## Equus caballus GPC1 Glypican-1 [F7DRG2]

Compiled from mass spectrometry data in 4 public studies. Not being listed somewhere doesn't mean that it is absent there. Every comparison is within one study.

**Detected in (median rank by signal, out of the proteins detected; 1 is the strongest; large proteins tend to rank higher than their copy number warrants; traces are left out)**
• superficial digital flexor tendon; rank 920 of 4600 (1 study)
• deep digital flexor tendon; rank 1100 of 3900 (1 study)
• myofibroblasts; rank 1100 of 3200 (1 study)
• common digital extensor tendon; rank 1300 of 3800 (1 study)
• articular cartilage; rank 1400 of 3000 (1 study)
• right ventricle; rank 3000 of 4600 (1 study)
• left atrium; rank 3000 of 4500 (1 study)

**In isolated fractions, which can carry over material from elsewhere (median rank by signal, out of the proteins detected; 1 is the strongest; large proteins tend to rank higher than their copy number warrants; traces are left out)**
• myofibroblasts, culture medium; rank 180 of 610 (1 study)